**Arabidopsis thaliana At1g15280, CASC3/Barentsz eIF4AIII binding protein**

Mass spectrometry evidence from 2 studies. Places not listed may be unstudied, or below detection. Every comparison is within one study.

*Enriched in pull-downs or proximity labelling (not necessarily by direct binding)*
* streptavidin-enriched biotinylated proteins from aerial parts of estradiol-induced transgenic Arabidopsis thaliana plants; MKK1-TurboID pull-down vs TurboID alone: quantified only in MKK1-TurboID (n=3)
* streptavidin-enriched biotinylated proteins from aerial parts of estradiol-induced transgenic Arabidopsis thaliana plants; MKK2-TurboID pull-down vs TurboID alone: quantified only in MKK2-TurboID (n=3)

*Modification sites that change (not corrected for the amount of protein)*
* S393 phosphorylation (AT1G15280): Arabidopsis thaliana suspension cell cultures; phosphate vs phosphate-starved: 7.5× higher (n=4)
* S393 phosphorylation (AT1G15280): Arabidopsis thaliana suspension cell cultures; phosphate vs phosphite: 15× higher (n=3)
* S395 phosphorylation (AT1G15280): Arabidopsis thaliana suspension cell cultures; phosphate vs phosphite: 6.7× higher (n=3)
* S396 phosphorylation (AT1G15280): Arabidopsis thaliana suspension cell cultures; phosphate vs phosphate-starved: 11× higher (n=4)
* S396 phosphorylation (AT1G15280): Arabidopsis thaliana suspension cell cultures; phosphate vs phosphite: 10× higher (n=3)
* S397 phosphorylation (AT1G15280): Arabidopsis thaliana suspension cell cultures; phosphate vs phosphate-starved: 7.6× higher (n=4)
* S397 phosphorylation (AT1G15280): Arabidopsis thaliana suspension cell cultures; phosphate vs phosphite: 10× higher (n=3)